Effect of 6 h USP9X inhibition with WEHI-092 on the proteome of human MDA-MB-231 breast cancer cells

MDA-MB-231 triple-negative breast cancer cells were treated with 10 µM WEHI-092 or with DMSO for 6 hours. WEHI-092 selectively inhibits USP9X, a deubiquitinase that removes ubiquitin from substrates and so spares them from proteasomal degradation.

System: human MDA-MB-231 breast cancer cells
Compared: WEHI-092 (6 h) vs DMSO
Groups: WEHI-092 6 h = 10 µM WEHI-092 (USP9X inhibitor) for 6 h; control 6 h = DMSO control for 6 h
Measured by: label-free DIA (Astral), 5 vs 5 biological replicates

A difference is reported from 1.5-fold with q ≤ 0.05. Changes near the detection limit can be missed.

Of 8971 proteins tested, 67 were higher and 221 lower in “WEHI-092 6 h” than in “control 6 h”.

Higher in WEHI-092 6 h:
Inositol-pentakisphosphate 2-kinase (IPPK) | 74-fold, 4/4 agree
N-acetyllactosaminide beta-1,6-N-acetylglucosaminyl-transferase (GCNT2) | 28-fold, 5/5 agree
Zinc finger protein 62 homolog (ZFP62) | 8.2-fold, 2/2 agree
Zinc finger protein 408 (ZNF408) | 4.4-fold, 4/4 agree
Chromobox protein homolog 6 (CBX6) | 3.5-fold, 4/4 agree
Excitatory amino acid transporter 1 (SLC1A3) | 3.4-fold, 3/3 agree
Solute carrier family 12 member 9 (SLC12A9) | 3.4-fold, 5/5 agree
CD83 antigen (CD83) | 3.3-fold, 2/2 agree
A-kinase anchor protein 9 (AKAP9) | 2.8-fold, 5/5 agree
Small ribosomal subunit protein eS12 (RPS12) | 2.7-fold, 5/5 agree
Proteasome subunit alpha type-2 (PSMA2) | 2.1-fold, 5/5 agree
NADH-ubiquinone oxidoreductase chain 1 (MT-ND1) | 2-fold, 5/5 agree
ATP-sensitive inward rectifier potassium channel 10 (KCNJ10) | 2-fold, 5/5 agree
STEAP1 protein (STEAP1) | 2-fold, 5/5 agree
Protein 4.1 (EPB41) | 2-fold, 5/5 agree
Seipin (BSCL2) | 2-fold, 5/5 agree
Sugar phosphate exchanger 3 (SLC37A3) | 2-fold, 5/5 agree
Receptor-type tyrosine-protein phosphatase gamma (PTPRG) | 2-fold, 5/5 agree
Protein KRI1 homolog (KRI1) | 1.9-fold, 5/5 agree
Probable ATP-dependent RNA helicase DHX35 (DHX35) | 1.9-fold, 5/5 agree
Neurabin-1 (PPP1R9A) | 1.9-fold, 5/5 agree
Derlin-1 (DERL1) | 1.9-fold, 5/5 agree
Small ribosomal subunit protein uS4 (RPS9) | 1.9-fold, 5/5 agree
Probable bifunctional dTTP/UTP pyrophosphatase/methyltransferase protein (ASMTL) | 1.8-fold, 5/5 agree
Phosphatidylinositol 4-phosphate 5-kinase type-1 alpha (PIP5K1A) | 1.8-fold, 5/5 agree
Protein transport protein Sec24B (SEC24B) | 1.7-fold, 5/5 agree
Probable ATP-dependent RNA helicase DDX46 (DDX46) | 1.7-fold, 5/5 agree
Pigment epithelium-derived factor (SERPINF1) | 1.7-fold, 5/5 agree
Lumican (LUM) | 1.7-fold, 5/5 agree
TCF3 fusion partner (TFPT) | 1.7-fold, 5/5 agree
ADP-ribosylation factor 1 (ARF1) | 1.7-fold, 5/5 agree
Tubulin gamma-2 chain (TUBG2) | 1.7-fold, 5/5 agree
All-trans retinoic acid-induced differentiation factor (ATRAID) | 1.7-fold, 5/5 agree
U1 small nuclear ribonucleoprotein A (SNRPA) | 1.7-fold, 5/5 agree
Intercellular adhesion molecule 2 (ICAM2) | 1.7-fold, 4/4 agree
Protein IWS1 homolog (IWS1) | 1.7-fold, 5/5 agree
Porimin (TMEM123) | 1.6-fold, 5/5 agree
Protein Tob2 (TOB2) | 1.6-fold, 3/3 agree
Large ribosomal subunit protein uL24 (RPL26) | 1.6-fold, 5/5 agree
Tetraspanin-13 (TSPAN13) | 1.6-fold, 3/3 agree
Plasma protease C1 inhibitor (SERPING1) | 1.6-fold, 5/5 agree
Glucose-6-phosphate 1-dehydrogenase (G6PD) | 1.6-fold, 5/5 agree
Vacuole membrane protein 1 (VMP1) | 1.6-fold, 5/5 agree
Enoyl-CoA delta isomerase 1, mitochondrial (ECI1) | 1.6-fold, 5/5 agree
TBC1 domain family member 15 (TBC1D15) | 1.6-fold, 5/5 agree
Transmembrane protein 9B (TMEM9B) | 1.6-fold, 5/5 agree
Histone H2B type 3-B (H2BC26) | 1.6-fold, 5/5 agree
ATP synthase F(0) complex subunit e, mitochondrial (ATP5ME) | 1.6-fold, 5/5 agree
CD63 antigen (CD63) | 1.6-fold, 5/5 agree
Lathosterol oxidase (SC5D) | 1.6-fold, 5/5 agree
Lanosterol 14-alpha demethylase (CYP51A1) | 1.6-fold, 5/5 agree
CCHC-type zinc finger nucleic acid binding protein (CNBP) | 1.6-fold, 5/5 agree
Calmodulin-1 (CALM1/CALM2/CALM3) | 1.6-fold, 5/5 agree
Prenylcysteine oxidase 1 (PCYOX1) | 1.6-fold, 5/5 agree
PRELI domain-containing protein 1, mitochondrial (PRELID1) | 1.6-fold, 5/5 agree
Large ribosomal subunit protein eL33 (RPL35A) | 1.5-fold, 5/5 agree
Malate dehydrogenase, cytoplasmic (MDH1) | 1.5-fold, 5/5 agree
Putative small nuclear ribonucleoprotein G-like protein 15 (SNRPGP15/SNRPG) | 1.5-fold, 5/5 agree
Ras-related protein Rab-8B (RAB8B) | 1.5-fold, 5/5 agree
Guided entry of tail-anchored proteins factor 1 (GET1) | 1.5-fold, 5/5 agree
Protein transport protein Sec61 subunit beta (SEC61B) | 1.5-fold, 5/5 agree
NAD(P) transhydrogenase, mitochondrial (NNT) | 1.5-fold, 5/5 agree
Proteasome subunit beta type-2 (PSMB2) | 1.5-fold, 5/5 agree
Solute carrier family 2, facilitated glucose transporter member 1 (SLC2A1) | 1.5-fold, 5/5 agree
ATP synthase F(1) complex subunit gamma, mitochondrial (ATP5F1C) | 1.5-fold, 4/5 agree
Ubiquitin-related modifier 1 (URM1) | 1.5-fold, 5/5 agree
Large ribosomal subunit protein bL35m (MRPL35) | 1.5-fold, 5/5 agree

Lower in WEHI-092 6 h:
Selenocysteine insertion sequence-binding protein 2 (SECISBP2) | 16-fold, 5/5 agree
Tetratricopeptide repeat protein 31 (TTC31) | 4.7-fold, 5/5 agree
[Pyruvate dehydrogenase (acetyl-transferring)] kinase isozyme 2, mitochondrial (PDK2) | 3.7-fold, 5/5 agree
Melanophilin (MLPH) | 3.6-fold, 5/5 agree
Neuron navigator 2 (NAV2) | 3.3-fold, 5/5 agree
Protein FAM193B (FAM193B) | 3.2-fold, 5/5 agree
Rho GTPase-activating protein SYDE1 (SYDE1) | 3.2-fold, 5/5 agree
Cilia- and flagella-associated protein 97 (CFAP97) | 3-fold, 5/5 agree
Coiled-coil domain-containing protein 190 (CCDC190) | 2.7-fold, 2/2 agree
Proline/serine-rich coiled-coil protein 1 (PSRC1) | 2.7-fold, 5/5 agree
Tubulin polyglutamylase TTLL5 (TTLL5) | 2.6-fold, 3/3 agree
Centriolar and ciliogenesis-associated protein HYLS1 (HYLS1) | 2.6-fold, 5/5 agree
Centrosomal protein of 164 kDa (CEP164) | 2.6-fold, 4/4 agree
E3 ubiquitin-protein ligase Praja-1 (PJA1) | 2.6-fold, 5/5 agree
Enhancer of filamentation 1 (NEDD9) | 2.5-fold, 5/5 agree
Centrosomal protein of 55 kDa (CEP55) | 2.5-fold, 5/5 agree
E3 ubiquitin-protein ligase DTX3L (DTX3L) | 2.5-fold, 5/5 agree
BTB/POZ domain-containing protein KCTD2 (KCTD2) | 2.5-fold, 4/4 agree
Centromere protein M (CENPM) | 2.4-fold, 5/5 agree
Histone deacetylase 9 (HDAC9) | 2.4-fold, 5/5 agree
PCNA-associated factor (PCLAF) | 2.3-fold, 5/5 agree
MyoD family inhibitor domain-containing protein (MDFIC) | 2.3-fold, 5/5 agree
Tetratricopeptide repeat protein 8 (TTC8) | 2.3-fold, 5/5 agree
Cytochrome P450 1B1 (CYP1B1) | 2.2-fold, 5/5 agree
Trichoplein keratin filament-binding protein (TCHP) | 2.2-fold, 5/5 agree
DNA repair protein RAD51 homolog 2 (RAD51B) | 2.2-fold, 5/5 agree
Cell death regulator Aven (AVEN) | 2.2-fold, 5/5 agree
Amyloid beta precursor protein binding family B member 1 (APBB1) | 2.2-fold, 5/5 agree
ADP-ribosylation factor 3 (ARF3) | 2.1-fold, 5/5 agree
Ribosomal oxygenase 1 (RIOX1) | 2.1-fold, 5/5 agree
Coiled-coil domain-containing protein 8 (CCDC8) | 2.1-fold, 5/5 agree
UPF0235 protein C15orf40 (C15orf40) | 2.1-fold, 5/5 agree
Ras-related protein Rab-11A (RAB11A) | 2.1-fold, 5/5 agree
DNA replication factor Cdt1 (CDT1) | 2.1-fold, 5/5 agree
E3 ubiquitin-protein ligase MARCHF7 (MARCHF7) | 2.1-fold, 5/5 agree
Steroid hormone receptor ERR1 (ESRRA) | 2.1-fold, 5/5 agree
E3 ubiquitin-protein ligase ZNRF1 (ZNRF1) | 2.1-fold, 5/5 agree
Putative RNA polymerase II subunit B1 CTD phosphatase RPAP2 (RPAP2) | 2-fold, 5/5 agree
Cystatin-M (CST6) | 2-fold, 5/5 agree
Zinc transporter ZIP9 (SLC39A9) | 2-fold, 5/5 agree
Transcription initiation factor TFIID subunit 7 (TAF7) | 2-fold, 5/5 agree
Putative uncharacterized protein MYH16 (MYH16) | 2-fold, 3/3 agree
Protein ABHD14A (ABHD14A) | 2-fold, 5/5 agree
EF-hand calcium-binding domain-containing protein 7 (EFCAB7) | 2-fold, 5/5 agree
Centriolin (CNTRL) | 2-fold, 5/5 agree
Actin-binding LIM protein 3 (ABLIM3) | 2-fold, 5/5 agree
Centrosomal protein of 112 kDa (CEP112) | 2-fold, 5/5 agree
DNA repair protein RAD51 homolog 1 (RAD51) | 2-fold, 5/5 agree
Protein Bop (RTL10) | 2-fold, 2/2 agree
E3 ubiquitin-protein ligase TRIM65 (TRIM65) | 2-fold, 5/5 agree
Zinc finger protein 358 (ZNF358) | 2-fold, 5/5 agree
Ornithine decarboxylase (ODC1) | 2-fold, 5/5 agree
CBY1-interacting BAR domain-containing protein 1 (CIBAR1) | 1.9-fold, 5/5 agree
Protein Mis18-beta (OIP5) | 1.9-fold, 5/5 agree
MPN domain-containing protein (MPND) | 1.9-fold, 2/2 agree
Paraneoplastic antigen Ma1 (PNMA1) | 1.9-fold, 5/5 agree
Endonuclease 8-like 3 (NEIL3) | 1.9-fold, 5/5 agree
KAT8 regulatory NSL complex subunit 3 (KANSL3) | 1.9-fold, 5/5 agree
Protein eva-1 homolog A (EVA1A) | 1.9-fold, 5/5 agree
Hexokinase HKDC1 (HKDC1) | 1.9-fold, 5/5 agree
Kelch-like protein 42 (KLHL42) | 1.9-fold, 5/5 agree
Protein mono-ADP-ribosyltransferase PARP14 (PARP14) | 1.9-fold, 5/5 agree
Specifically androgen-regulated gene protein (SARG) | 1.8-fold, 5/5 agree
Securin (PTTG1) | 1.8-fold, 5/5 agree
Nuclear envelope pore membrane protein POM 121C (POM121C) | 1.8-fold, 5/5 agree
Serine/threonine-protein kinase DCLK1 (DCLK1) | 1.8-fold, 4/4 agree
Angiomotin-like protein 2 (AMOTL2) | 1.8-fold, 5/5 agree
Partner of Y14 and mago (PYM1) | 1.8-fold, 5/5 agree
mRNA-decapping enzyme 1B (DCP1B) | 1.8-fold, 5/5 agree
RING finger and CHY zinc finger domain-containing protein 1 (RCHY1) | 1.8-fold, 5/5 agree
Zinc finger homeobox protein 3 (ZFHX3) | 1.8-fold, 5/5 agree
Transcription factor E2F8 (E2F8) | 1.8-fold, 5/5 agree
Endosome-associated-trafficking regulator 1 (ENTR1) | 1.8-fold, 5/5 agree
E3 ubiquitin-protein ligase RNF34 (RNF34) | 1.8-fold, 5/5 agree
Kinesin-like protein KIF20A (KIF20A) | 1.8-fold, 5/5 agree
SNARE-associated protein Snapin (SNAPIN) | 1.8-fold, 5/5 agree
Histone acetyltransferase KAT5 (KAT5) | 1.8-fold, 5/5 agree
LETM1 domain-containing protein LETM2, mitochondrial (LETM2) | 1.8-fold, 5/5 agree
Guanine nucleotide-binding protein subunit beta-5 (GNB5) | 1.8-fold, 5/5 agree
Uncharacterized protein C15orf39 (C15orf39) | 1.8-fold, 5/5 agree
Actin filament-associated protein 1-like 1 (AFAP1L1) | 1.8-fold, 4/4 agree
Protein Shroom1 (SHROOM1) | 1.7-fold, 5/5 agree
Testis-specific Y-encoded-like protein 5 (TSPYL5) | 1.7-fold, 5/5 agree
UPF0561 protein C2orf68 (C2orf68) | 1.7-fold, 5/5 agree
DNA endonuclease RBBP8 (RBBP8) | 1.7-fold, 5/5 agree
Protein spinster homolog 1 (SPNS1) | 1.7-fold, 5/5 agree
Neugrin (NGRN) | 1.7-fold, 5/5 agree
Transmembrane and coiled-coil domain-containing protein 4 (TMCO4) | 1.7-fold, 5/5 agree
E3 ubiquitin-protein ligase RNF135 (RNF135) | 1.7-fold, 5/5 agree
Protein bicaudal D homolog 1 (BICD1) | 1.7-fold, 5/5 agree
mRNA decay activator protein ZFP36L2 (ZFP36L2) | 1.7-fold, 5/5 agree
Zinc finger protein 608 (ZNF608) | 1.7-fold, 4/4 agree
Serine/threonine-protein kinase PLK1 (PLK1) | 1.7-fold, 5/5 agree
Centrosomal protein of 89 kDa (CEP89) | 1.7-fold, 4/4 agree
Voltage-gated potassium channel subunit beta-2 (KCNAB2) | 1.7-fold, 5/5 agree
C2 domain-containing protein 2 (C2CD2) | 1.7-fold, 5/5 agree
Serine/threonine-protein kinase 33 (STK33) | 1.7-fold, 5/5 agree
Cdc42 effector protein 3 (CDC42EP3) | 1.7-fold, 5/5 agree
Phosducin-like protein (PDCL) | 1.7-fold, 5/5 agree
F-box only protein 5 (FBXO5) | 1.7-fold, 5/5 agree
Pleckstrin homology domain-containing family A member 7 (PLEKHA7) | 1.7-fold, 5/5 agree
Centrosomal protein CCDC61 (CCDC61) | 1.7-fold, 5/5 agree
F-box/WD repeat-containing protein 1A (BTRC) | 1.7-fold, 4/4 agree
Ubiquitin-conjugating enzyme E2 B (UBE2B) | 1.7-fold, 5/5 agree
G-protein coupled receptor-associated sorting protein 2 (GPRASP2) | 1.7-fold, 5/5 agree
Biotinidase (BTD) | 1.7-fold, 5/5 agree
Arf-GAP with coiled-coil, ANK repeat and PH domain-containing protein 3 (ACAP3) | 1.7-fold, 4/4 agree
Zinc finger protein 428 (ZNF428) | 1.7-fold, 5/5 agree
E3 ubiquitin-protein ligase RNF10 (RNF10) | 1.7-fold, 5/5 agree
Suppressor of fused homolog (SUFU) | 1.7-fold, 5/5 agree
Microtubule-associated protein 9 (MAP9) | 1.7-fold, 4/4 agree
IQ domain-containing protein E (IQCE) | 1.7-fold, 5/5 agree
Anaphase-promoting complex subunit 11 (ANAPC11) | 1.7-fold, 5/5 agree
G-protein coupled receptor 39 (GPR39) | 1.7-fold, 5/5 agree
Rho GTPase-activating protein 31 (ARHGAP31) | 1.7-fold, 5/5 agree
G protein-regulated inducer of neurite outgrowth 1 (GPRIN1) | 1.6-fold, 5/5 agree
RING1 and YY1-binding protein (RYBP) | 1.6-fold, 5/5 agree
Pleckstrin homology domain-containing family S member 1 (PLEKHS1) | 1.6-fold, 5/5 agree
Acyl-CoA-binding domain-containing protein 6 (ACBD6) | 1.6-fold, 5/5 agree
Allergin-1 (MILR1) | 1.6-fold, 5/5 agree
Centrosomal protein of 72 kDa (CEP72) | 1.6-fold, 5/5 agree
Coordinator of PRMT5 and differentiation stimulator (COPRS) | 1.6-fold, 5/5 agree
UPF0547 protein C16orf87 (C16orf87) | 1.6-fold, 5/5 agree
A-kinase-interacting protein 1 (AKIP1) | 1.6-fold, 5/5 agree
Collagen alpha-2(IX) chain (COL9A2) | 1.6-fold, 5/5 agree
DENN domain-containing protein 5B (DENND5B) | 1.6-fold, 5/5 agree
Transportin-3 (TNPO3) | 1.6-fold, 5/5 agree
Coiled-coil domain-containing protein 149 (CCDC149) | 1.6-fold, 3/3 agree
B-cell CLL/lymphoma 7 protein family member B (BCL7B) | 1.6-fold, 5/5 agree
Inositol polyphosphate multikinase (IPMK) | 1.6-fold, 5/5 agree
Tripartite motif-containing protein 59 (TRIM59) | 1.6-fold, 5/5 agree
Caspase recruitment domain-containing protein 10 (CARD10) | 1.6-fold, 5/5 agree
BRCA1-associated protein (BRAP) | 1.6-fold, 5/5 agree
HAUS augmin-like complex subunit 8 (HAUS8) | 1.6-fold, 5/5 agree
Histone acetyltransferase KAT7 (KAT7) | 1.6-fold, 5/5 agree
Centriole and centriolar satellite protein OFD1 (OFD1) | 1.6-fold, 5/5 agree
Transcriptional repressor NF-X1 (NFX1) | 1.6-fold, 5/5 agree
Olfactomedin-like protein 2A (OLFML2A) | 1.6-fold, 5/5 agree
Spindle and kinetochore-associated protein 3 (SKA3) | 1.6-fold, 5/5 agree
Centrosomal protein of 135 kDa (CEP135) | 1.6-fold, 5/5 agree
Dual specificity protein kinase TTK (TTK) | 1.6-fold, 5/5 agree
E3 ubiquitin-protein ligase HECTD1 (HECTD1) | 1.6-fold, 5/5 agree
NUAK family SNF1-like kinase 1 (NUAK1) | 1.6-fold, 5/5 agree
POC1 centriolar protein homolog A (POC1A) | 1.6-fold, 5/5 agree
Ankyrin repeat domain-containing protein 39 (ANKRD39) | 1.6-fold, 5/5 agree
Structure-specific endonuclease subunit MUS81 (MUS81) | 1.6-fold, 5/5 agree
Transcription initiation factor TFIID subunit 8 (TAF8) | 1.5-fold, 5/5 agree
Ran guanine nucleotide release factor (RANGRF) | 1.5-fold, 5/5 agree
Transcription factor Dp-1 (TFDP1) | 1.5-fold, 5/5 agree
Serine/threonine-protein kinase Chk1 (CHEK1) | 1.5-fold, 5/5 agree
Tubulin polyglutamylase complex subunit 1 (TPGS1) | 1.5-fold, 4/4 agree
Protein IMPACT (IMPACT) | 1.5-fold, 5/5 agree
Cyclic AMP-dependent transcription factor ATF-7 (ATF7) | 1.5-fold, 5/5 agree
StAR-related lipid transfer protein 4 (STARD4) | 1.5-fold, 5/5 agree
Equilibrative nucleoside transporter 2 (SLC29A2) | 1.5-fold, 5/5 agree
Serine-rich coiled-coil domain-containing protein 2 (CCSER2) | 1.5-fold, 5/5 agree
Angiomotin-like protein 1 (AMOTL1) | 1.5-fold, 5/5 agree
PHD finger protein 19 (PHF19) | 1.5-fold, 5/5 agree
KN motif and ankyrin repeat domain-containing protein 2 (KANK2) | 1.5-fold, 5/5 agree
Zinc finger protein 64 (ZFP64) | 1.5-fold, 5/5 agree
Ubiquitin carboxyl-terminal hydrolase MINDY-1 (MINDY1) | 1.5-fold, 5/5 agree
Beta-sarcoglycan (SGCB) | 1.5-fold, 5/5 agree
TNFAIP3-interacting protein 2 (TNIP2) | 1.5-fold, 4/4 agree
Pogo transposable element with ZNF domain (POGZ) | 1.5-fold, 5/5 agree
Filamin A-interacting protein 1-like (FILIP1L) | 1.5-fold, 5/5 agree
Claspin (CLSPN) | 1.5-fold, 5/5 agree
C2 domain-containing protein 3 (C2CD3) | 1.5-fold, 5/5 agree
Integrator complex assembly factor WDR73 (WDR73) | 1.5-fold, 5/5 agree
Protein HEXIM2 (HEXIM2) | 1.5-fold, 5/5 agree
E3 ubiquitin-protein ligase MIB1 (MIB1) | 1.5-fold, 5/5 agree
ETS-related transcription factor Elf-1 (ELF1) | 1.5-fold, 5/5 agree
GRAM domain-containing protein 2B (GRAMD2B) | 1.5-fold, 5/5 agree
Centromere protein S (CENPS) | 1.5-fold, 5/5 agree
ADP-ribosylation factor-like protein 4C (ARL4C) | 1.5-fold, 5/5 agree
DNA repair nuclease/redox regulator APEX1 (APEX1) | 1.5-fold, 5/5 agree
E3 ubiquitin-protein ligase Praja-2 (PJA2) | 1.5-fold, 5/5 agree
E3 ubiquitin-protein ligase RNF25 (RNF25) | 1.5-fold, 5/5 agree
Protein phosphatase 1 regulatory subunit 35 (PPP1R35) | 1.5-fold, 5/5 agree
Vasculin (GPBP1) | 1.5-fold, 5/5 agree
Sperm protein associated with the nucleus on the X chromosome C (SPANXC) | 1.5-fold, 4/4 agree
Proline-rich protein 3 (PRR3) | 1.5-fold, 5/5 agree
Transcription factor Sp2 (SP2) | 1.5-fold, 5/5 agree
Tumor necrosis factor ligand superfamily member 10 (TNFSF10) | 1.5-fold, 5/5 agree
Zinc transporter ZIP1 (SLC39A1) | 1.5-fold, 5/5 agree
Sodium-coupled neutral amino acid transporter 4 (SLC38A4) | 1.5-fold, 5/5 agree

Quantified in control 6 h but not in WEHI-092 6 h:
Coiled-coil domain-containing protein 138 (CCDC138) | 5/5 replicates
Interferon regulatory factor 6 (IRF6) | 4/5 replicates
MAGUK p55 subfamily member 2 (MPP2) | 5/5 replicates
Cbp/p300-interacting transactivator 2 (CITED2) | 4/5 replicates
NUAK family SNF1-like kinase 2 (NUAK2) | 4/5 replicates
Protein FAM13B (FAM13B) | 5/5 replicates
Cysteine-rich secretory protein LCCL domain-containing 2 (CRISPLD2) | 5/5 replicates
Krueppel-like factor 10 (KLF10) | 5/5 replicates
Proline-rich protein 36 (PRR36) | 4/5 replicates
Protein phosphatase 1H (PPM1H) | 4/5 replicates
Multiple epidermal growth factor-like domains protein 8 (MEGF8) | 4/5 replicates
Zinc finger and BTB domain-containing protein 24 (ZBTB24) | 4/5 replicates
Zinc finger protein 335 (ZNF335) | 5/5 replicates
Arf-GAP with Rho-GAP domain, ANK repeat and PH domain-containing protein 2 (ARAP2) | 4/5 replicates
Histone acetyltransferase KAT6B (KAT6B) | 5/5 replicates
RING finger protein 145 (RNF145) | 4/5 replicates
Dixin (DIXDC1) | 4/5 replicates
Serine/threonine-protein kinase PDIK1L (PDIK1L) | 4/5 replicates
Ral guanine nucleotide dissociation stimulator-like 1 (RGL1) | 5/5 replicates
Zinc finger protein 562 (ZNF562) | 4/5 replicates
Forkhead box protein N3 (FOXN3) | 5/5 replicates
APC membrane recruitment protein 1 (AMER1) | 4/5 replicates
Rhophilin-1 (RHPN1) | 4/5 replicates
Sestrin-1 (SESN1) | 5/5 replicates
A-kinase anchor protein 5 (AKAP5) | 4/5 replicates
INO80 complex subunit D (INO80D) | 5/5 replicates
Tensin-1 (TNS1) | 4/5 replicates
Uncharacterized protein C2orf42 (C2orf42) | 4/5 replicates
Zinc finger protein 302 (ZNF302) | 4/5 replicates
Microtubule-associated protein 1A (MAP1A) | 5/5 replicates
Neuronal PAS domain-containing protein 2 (NPAS2) | 5/5 replicates
E3 ubiquitin-protein ligase DZIP3 (DZIP3) | 4/5 replicates
Leucine-rich repeat and fibronectin type-III domain-containing protein 4 (LRFN4) | 4/5 replicates
Microtubule-associated protein 10 (MAP10) | 5/5 replicates
RANBP2-like and GRIP domain-containing protein 8 (RGPD8) | 4/5 replicates
Cingulin-like protein 1 (CGNL1) | 5/5 replicates

The decreases are rich in centrosomal and ciliary proteins, including CEP55, CEP164, HYLS1, CFAP97, PSRC1 and TTLL5, and in E3 ubiquitin ligases such as PJA1, DTX3L, RNF135 and RNF10. This fits the role of USP9X at centrosomes and its place upstream of other ubiquitin ligases. The increases lack a clear theme.